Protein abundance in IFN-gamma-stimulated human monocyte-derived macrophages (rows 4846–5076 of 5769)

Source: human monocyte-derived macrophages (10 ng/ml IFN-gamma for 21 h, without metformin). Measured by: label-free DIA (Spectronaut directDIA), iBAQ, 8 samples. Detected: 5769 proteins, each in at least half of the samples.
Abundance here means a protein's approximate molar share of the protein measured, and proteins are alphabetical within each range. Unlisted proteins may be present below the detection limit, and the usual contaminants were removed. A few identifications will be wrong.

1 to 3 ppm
AGFG2, Arf-GAP domain and FG repeat-containing protein 2 [O95081]
AGPAT4, 1-acyl-sn-glycerol-3-phosphate acyltransferase delta [Q9NRZ5]
ALG13, UDP-N-acetylglucosamine transferase subunit ALG13 [Q9NP73]
ANKRD13D, Ankyrin repeat domain-containing protein 13D [Q6ZTN6]
APH1B, Gamma-secretase subunit APH-1B [Q8WW43]
ARHGAP24, Rho GTPase-activating protein 24 [Q8N264]
ARHGEF40, Rho guanine nucleotide exchange factor 40 [Q8TER5]
ATG4C, Cysteine protease ATG4C [Q96DT6]
ATP11C, Phospholipid-transporting ATPase IG [Q8NB49]
ATPAF2, ATP synthase mitochondrial F1 complex assembly factor 2 [Q8N5M1]
ATXN1, Ataxin-1 [P54253]
AZU1, Azurocidin [P20160]
B3GLCT, Beta-1,3-glucosyltransferase [Q6Y288]
BCAS3, BCAS3 microtubule associated cell migration factor [Q9H6U6]
BMS1, Ribosome biogenesis protein BMS1 homolog [Q14692]
C6orf47, Uncharacterized protein C6orf47 [O95873]
C8orf33, UPF0488 protein C8orf33 [Q9H7E9]
CA13, Carbonic anhydrase 13 [Q8N1Q1]
CALCOCO1, Calcium-binding and coiled-coil domain-containing protein 1 [Q9P1Z2]
CCDC127, Coiled-coil domain-containing protein 127 [Q96BQ5]
CCDC86, Coiled-coil domain-containing protein 86 [Q9H6F5]
CD37, Leukocyte antigen CD37 [P11049]
CERS6, Ceramide synthase 6 [Q6ZMG9]
CHAMP1, Chromosome alignment-maintaining phosphoprotein 1 [Q96JM3]
CLP1, Polyribonucleotide 5'-hydroxyl-kinase Clp1 [Q92989]
COLEC12, Collectin-12 [Q5KU26]
COX15, Heme A synthase COX15 [Q7KZN9]
CPD, Carboxypeptidase D [O75976]
CSNK1D, Casein kinase I isoform delta [P48730]
CTCF, Transcriptional repressor CTCF [P49711]
CYFIP2, Cytoplasmic FMR1-interacting protein 2 [Q96F07]
DCAKD, Dephospho-CoA kinase domain-containing protein [Q8WVC6]
DENND1B, DENN domain-containing protein 1B [Q6P3S1]
DERPC, Decreased expression in renal and prostate cancer protein [P0CG12]
DGAT1, Diacylglycerol O-acyltransferase 1 [O75907]
DGUOK, Deoxyguanosine kinase, mitochondrial [Q16854]
DHPS, Deoxyhypusine synthase [P49366]
DNAJA4, DnaJ homolog subfamily A member 4 [Q8WW22]
DNM3, Dynamin-3 [Q9UQ16]
DOCK9, Dedicator of cytokinesis protein 9 [Q9BZ29]
DUS3L, tRNA-dihydrouridine(47) synthase [NAD(P)(+)]-like [Q96G46]
DYM, Dymeclin [Q7RTS9]
EARS2, Nondiscriminating glutamyl-tRNA synthetase EARS2, mitochondrial [Q5JPH6]
ELL, RNA polymerase II elongation factor ELL [P55199]
EPB41, Protein 4.1 [P11171]
EPM2AIP1, EPM2A-interacting protein 1 [Q7L775]
ERO1B, ERO1-like protein beta [Q86YB8]
EXOC6B, Exocyst complex component 6B [Q9Y2D4]
FAM120B, Constitutive coactivator of peroxisome proliferator-activated receptor gamma [Q96EK7]
FASTKD5, FAST kinase domain-containing protein 5, mitochondrial [Q7L8L6]
FBLN1, Fibulin-1 [P23142]
FCHSD1, F-BAR and double SH3 domains protein 1 [Q86WN1]
FCSK, L-fucose kinase [Q8N0W3]
FERRY3, Ferry endosomal RAB5 effector complex subunit 3 [Q9NQ89]
FGGY, FGGY carbohydrate kinase domain-containing protein [Q96C11]
FKBP7, Peptidyl-prolyl cis-trans isomerase FKBP7 [Q9Y680]
FNBP4, Formin-binding protein 4 [Q8N3X1]
FPGS, Folylpolyglutamate synthase, mitochondrial [Q05932]
FUOM, Fucose mutarotase [A2VDF0]
GATB, Glutamyl-tRNA(Gln) amidotransferase subunit B, mitochondrial [O75879]
GEMIN5, Gem-associated protein 5 [Q8TEQ6]
GET1, Guided entry of tail-anchored proteins factor 1 [O00258]
GLT8D1, Glycosyltransferase 8 domain-containing protein 1 [Q68CQ7]
GPCPD1, Glycerophosphocholine phosphodiesterase GPCPD1 [Q9NPB8]
GPR107, Protein GPR107 [Q5VW38]
GSTT1, Glutathione S-transferase theta-1 [P30711]
GTPBP2, GTP-binding protein 2 [Q9BX10]
HACD4, Very-long-chain (3R)-3-hydroxyacyl-CoA dehydratase 4 [Q5VWC8]
HAPLN3, Hyaluronan and proteoglycan link protein 3 [Q96S86]
HERC6, Probable E3 ubiquitin-protein ligase HERC6 [Q8IVU3]
HIGD2A, HIG1 domain family member 2A, mitochondrial [Q9BW72]
HMGN5, High mobility group nucleosome-binding domain-containing protein 5 [P82970]
HSF1, Heat shock factor protein 1 [Q00613]
HSP90AA4P, Putative heat shock protein HSP 90-alpha A4 [Q58FG1]
HTRA1, Serine protease HTRA1 [Q92743]
IL10RB, Interleukin-10 receptor subunit beta [Q08334]
IL18BP, Interleukin-18-binding protein [O95998]
IL36G, Interleukin-36 gamma [Q9NZH8]
ILRUN, Protein ILRUN [Q9H6K1]
INTS11, Integrator complex subunit 11 [Q5TA45]
INTS5, Integrator complex subunit 5 [Q6P9B9]
IPO8, Importin-8 [O15397]
IRAG2, Inositol 1,4,5-triphosphate receptor associated 2 [Q12912]
JMJD7, Bifunctional peptidase and (3S)-lysyl hydroxylase JMJD7 [P0C870]
JOSD2, Josephin-2 [Q8TAC2]
KRR1, KRR1 small subunit processome component homolog [Q13601]
LEO1, RNA polymerase-associated protein LEO1 [Q8WVC0]
LMBRD2, G-protein coupled receptor-associated protein LMBRD2 [Q68DH5]
LTN1, E3 ubiquitin-protein ligase listerin [O94822]
MACROD1, ADP-ribose glycohydrolase MACROD1 [Q9BQ69]
MAN1A2, Mannosyl-oligosaccharide 1,2-alpha-mannosidase IB [O60476]
MED20, Mediator of RNA polymerase II transcription subunit 20 [Q9H944]
MED29, Mediator of RNA polymerase II transcription subunit 29 [Q9NX70]
MED8, Mediator of RNA polymerase II transcription subunit 8 [Q96G25]
MEPCE, 7SK snRNA methylphosphate capping enzyme [Q7L2J0]
METTL13, eEF1A lysine and N-terminal methyltransferase [Q8N6R0]
MFSD12, Major facilitator superfamily domain-containing protein 12 [Q6NUT3]
MOCS3, Adenylyltransferase and sulfurtransferase MOCS3 [O95396]
MPG, DNA-3-methyladenine glycosylase [P29372]
MPHOSPH8, M-phase phosphoprotein 8 [Q99549]
MUL1, Mitochondrial ubiquitin ligase activator of NFKB 1 [Q969V5]
NAA16, N-alpha-acetyltransferase 16, NatA auxiliary subunit [Q6N069]
NABP1, SOSS complex subunit B2 [Q96AH0]
NDUFAF5, Arginine-hydroxylase NDUFAF5, mitochondrial [Q5TEU4]
NFATC2IP, NFATC2-interacting protein [Q8NCF5]
NHEJ1, Non-homologous end-joining factor 1 [Q9H9Q4]
NISCH, Nischarin [Q9Y2I1]
NMD3, 60S ribosomal export protein NMD3 [Q96D46]
NR1H3, Oxysterols receptor LXR-alpha [Q13133]
NR2C2, Nuclear receptor subfamily 2 group C member 2 [P49116]
NSA2, Ribosome biogenesis protein NSA2 homolog [O95478]
NSMAF, Protein FAN [Q92636]
NSUN5, 28S rRNA (cytosine-C(5))-methyltransferase [Q96P11]
OARD1, ADP-ribose glycohydrolase OARD1 [Q9Y530]
OCRL, Inositol polyphosphate 5-phosphatase OCRL [Q01968]
OSBPL2, Oxysterol-binding protein-related protein 2 [Q9H1P3]
PACS2, Phosphofurin acidic cluster sorting protein 2 [Q86VP3]
PARS2, Probable proline--tRNA ligase, mitochondrial [Q7L3T8]
PCM1, Pericentriolar material 1 protein [Q15154]
PDCD11, Protein RRP5 homolog [Q14690]
PHC2, Polyhomeotic-like protein 2 [Q8IXK0]
PHF6, PHD finger protein 6 [Q8IWS0]
PHKB, Phosphorylase b kinase regulatory subunit beta [Q93100]
PHLDB1, Pleckstrin homology-like domain family B member 1 [Q86UU1]
PIK3CA, Phosphatidylinositol 4,5-bisphosphate 3-kinase catalytic subunit alpha isoform [P42336]
PIK3R5, Phosphoinositide 3-kinase regulatory subunit 5 [Q8WYR1]
PIKFYVE, 1-phosphatidylinositol 3-phosphate 5-kinase [Q9Y2I7]
PISD, Phosphatidylserine decarboxylase proenzyme, mitochondrial [Q9UG56]
PITPNM1, Membrane-associated phosphatidylinositol transfer protein 1 [O00562]
PLAU, Urokinase-type plasminogen activator [P00749]
PLXDC2, Plexin domain-containing protein 2 [Q6UX71]
PLXNA1, Plexin-A1 [Q9UIW2]
POLR3C, DNA-directed RNA polymerase III subunit RPC3 [Q9BUI4]
POP1, Ribonucleases P/MRP protein subunit POP1 [Q99575]
PPP2CA, Serine/threonine-protein phosphatase 2A catalytic subunit alpha isoform [P67775]
PRUNE1, Exopolyphosphatase PRUNE1 [Q86TP1]
PUM3, Pumilio homolog 3 [Q15397]
PXK, PX domain-containing protein kinase-like protein [Q7Z7A4]
PXMP2, Peroxisomal membrane protein 2 [Q9NR77]
PYCR2, Pyrroline-5-carboxylate reductase 2 [Q96C36]
RAB23, Ras-related protein Rab-23 [Q9ULC3]
RABAC1, Prenylated Rab acceptor protein 1 [Q9UI14]
RBM28, RNA-binding protein 28 [Q9NW13]
RBM33, RNA-binding protein 33 [Q96EV2]
RBM34, RNA-binding protein 34 [P42696]
RBMX2, RNA-binding motif protein, X-linked 2 [Q9Y388]
RCC1L, RCC1-like G exchanging factor-like protein [Q96I51]
RGS14, Regulator of G-protein signaling 14 [O43566]
RIN2, Ras and Rab interactor 2 [Q8WYP3]
RNF123, E3 ubiquitin-protein ligase RNF123 [Q5XPI4]
RNF214, RING finger protein 214 [Q8ND24]
RNF25, E3 ubiquitin-protein ligase RNF25 [Q96BH1]
RNFT1, E3 ubiquitin-protein ligase RNFT1 [Q5M7Z0]
RPL7L1, Ribosomal protein uL30-like [Q6DKI1]
RPS19BP1, Active regulator of SIRT1 [Q86WX3]
RPS6KC1, Ribosomal protein S6 kinase delta-1 [Q96S38]
RUBCN, Run domain Beclin-1-interacting and cysteine-rich domain-containing protein [Q92622]
RUFY2, RUN and FYVE domain-containing protein 2 [Q8WXA3]
SAP30, Histone deacetylase complex subunit SAP30 [O75446]
SBNO1, Protein strawberry notch homolog 1 [A3KN83]
SCAF11, Protein SCAF11 [Q99590]
SCARB1, Scavenger receptor class B member 1 [Q8WTV0]
SCARF1, Scavenger receptor class F member 1 [Q14162]
SCOC, Short coiled-coil protein [Q9UIL1]
SDE2, Splicing regulator SDE2 [Q6IQ49]
SEMA4D, Semaphorin-4D [Q92854]
SFSWAP, Splicing factor, suppressor of white-apricot homolog [Q12872]
SFT2D3, Vesicle transport protein SFT2C [Q587I9]
SHARPIN, Sharpin [Q9H0F6]
SIRT5, NAD-dependent protein deacylase sirtuin-5, mitochondrial [Q9NXA8]
SLC2A1, Solute carrier family 2, facilitated glucose transporter member 1 [P11166]
SLC2A9, Solute carrier family 2, facilitated glucose transporter member 9 [Q9NRM0]
SLC30A6, Zinc transporter 6 [Q6NXT4]
SLC66A2, Solute carrier family 66 member 2 [Q8N2U9]
SLC6A6, Sodium- and chloride-dependent taurine transporter [P31641]
SLC7A6, Y+L amino acid transporter 2 [Q92536]
SLMAP, Sarcolemmal membrane-associated protein [Q14BN4]
SMAD4, Mothers against decapentaplegic homolog 4 [Q13485]
SORT1, Sortilin [Q99523]
SOWAHD, Ankyrin repeat domain-containing protein SOWAHD [A6NJG2]
SPG7, Mitochondrial inner membrane m-AAA protease component paraplegin [Q9UQ90]
SPTBN1, Spectrin beta chain, non-erythrocytic 1 [Q01082]
STEAP4, Metalloreductase STEAP4 [Q687X5]
SYNRG, Synergin gamma [Q9UMZ2]
TAF6, Transcription initiation factor TFIID subunit 6 [P49848]
TAF7, Transcription initiation factor TFIID subunit 7 [Q15545]
TAOK2, Serine/threonine-protein kinase TAO2 [Q9UL54]
TATDN3, Deoxyribonuclease TATDN3 [Q17R31]
TBC1D22B, TBC1 domain family member 22B [Q9NU19]
TBC1D4, TBC1 domain family member 4 [O60343]
TBC1D8, TBC1 domain family member 8 [O95759]
TECPR2, Tectonin beta-propeller repeat-containing protein 2 [O15040]
TENT5A, Terminal nucleotidyltransferase 5A [Q96IP4]
TGOLN2, Trans-Golgi network integral membrane protein 2 [O43493]
TLK2, Serine/threonine-protein kinase tousled-like 2 [Q86UE8]
TMEM259, Membralin [Q4ZIN3]
TMEM41A, Transmembrane protein 41A [Q96HV5]
TMEM62, Transmembrane protein 62 [Q0P6H9]
TNFSF10, Tumor necrosis factor ligand superfamily member 10 [P50591]
TNIP3, TNFAIP3-interacting protein 3 [Q96KP6]
TOE1, Target of EGR1 protein 1 [Q96GM8]
TRAF2, TNF receptor-associated factor 2 [Q12933]
TRAF3IP3, TRAF3-interacting JNK-activating modulator [Q9Y228]
TRANK1, TPR and ankyrin repeat-containing protein 1 [O15050]
TRIM65, E3 ubiquitin-protein ligase TRIM65 [Q6PJ69]
TSPAN15, Tetraspanin-15 [O95858]
UBE2J1, Ubiquitin-conjugating enzyme E2 J1 [Q9Y385]
UBL3, Ubiquitin-like protein 3 [O95164]
UBR7, Putative E3 ubiquitin-protein ligase UBR7 [Q8N806]
UBTD2, Ubiquitin domain-containing protein 2 [Q8WUN7]
UGCG, Ceramide glucosyltransferase [Q16739]
UNK, RING finger protein unkempt homolog [Q9C0B0]
UPRT, Uracil phosphoribosyltransferase homolog [Q96BW1]
UTP4, U3 small nucleolar RNA-associated protein 4 homolog [Q969X6]
VIRMA, Protein virilizer homolog [Q69YN4]
VPS13A, Intermembrane lipid transfer protein VPS13A [Q96RL7]
VPS37B, Vacuolar protein sorting-associated protein 37B [Q9H9H4]
WBP4, WW domain-binding protein 4 [O75554]
WDR36, WD repeat-containing protein 36 [Q8NI36]
WDR43, WD repeat-containing protein 43 [Q15061]
WDR45B, WD repeat domain phosphoinositide-interacting protein 3 [Q5MNZ6]
WDR59, GATOR2 complex protein WDR59 [Q6PJI9]
WFS1, Wolframin [O76024]
WNK2, Serine/threonine-protein kinase WNK2 [Q9Y3S1]
XPNPEP3, Xaa-Pro aminopeptidase 3 [Q9NQH7]
YTHDF1, YTH domain-containing family protein 1 [Q9BYJ9]
ZC3H7B, Zinc finger CCCH domain-containing protein 7B [Q9UGR2]
ZC3HC1, Zinc finger C3HC-type protein 1 [Q86WB0]
ZFYVE21, Zinc finger FYVE domain-containing protein 21 [Q9BQ24]
ZNF346, Zinc finger protein 346 [Q9UL40]
ZNF622, Cytoplasmic 60S subunit biogenesis factor ZNF622 [Q969S3]